**Targeted nucleotide, cofactor and sugar metabolites in Babesia divergens merozoites**

Babesia divergens is an apicomplexan blood parasite that causes human babesiosis. Free merozoites were isolated from infected human red blood cell cultures and extracted in cold methanol. A second targeted triple-quadrupole method covered purine and pyrimidine intermediates, vitamins, cofactors, sugars and related small molecules.

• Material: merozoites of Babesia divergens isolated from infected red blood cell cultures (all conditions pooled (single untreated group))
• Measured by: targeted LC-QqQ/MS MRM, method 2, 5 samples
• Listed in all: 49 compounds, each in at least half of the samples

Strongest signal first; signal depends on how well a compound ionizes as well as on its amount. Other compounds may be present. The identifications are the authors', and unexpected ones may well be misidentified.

Inositol; Hypoxanthine; IMP; Malonic acid; 2-Oxoisovaleric acid or 2-Oxovaleric acid; Inosine; UMP; Uridine; Glutathione disulfide; Xanthine; N-Carbamoylaspartic acid.
Mannose or Sorbose; Pyridoxal; Pantothenic acid; Nicotinic acid; CMP; Orotic acid; Glyceric acid; Creatine; 2,3-Dihydroxyisovaleric acid; Pyridoxal 5'-phosphate; 5'-Methylthioadenosine.
Glucose 1-phosphate or Mannose 1-phosphate; N-Acetylglucosamine 6-phosphate or N-Acetylglucosamine 1-phosphate; Nicotinic acid mononucleotide; dCMP; UDP-glucose or UDP-galactose; Sphinganine; Taurine; Guanosine; Thymidine; Thiamine; 4-Pyridoxic acid.
2'-Deoxyuridine; gamma-Glutamylcysteine; Dihydroorotic acid; Xanthosine; cAMP; Glucosamine or Galactosamine; Creatinine; Phenylpyruvic acid; Guanine; Gluconic acid or Galactonic acid; S-Adenosylhomocysteine.
Maltose or Cellobiose; Carnitine; N-Acetylneuraminic acid; Arabitol or Xylitol or Ribitol; N-Acetylglucosamine or N-Acetylgalactosamine.

Inositol dominates. Purine salvage intermediates rank high, with hypoxanthine, IMP and inosine near the top, and pyrimidine synthesis intermediates such as N-carbamoylaspartic, dihydroorotic and orotic acids are also detected. Inositol and hypoxanthine are common culture medium components, and the pellets were not washed, so carryover from the medium may inflate them. Intensities from different transitions are not directly comparable as amounts.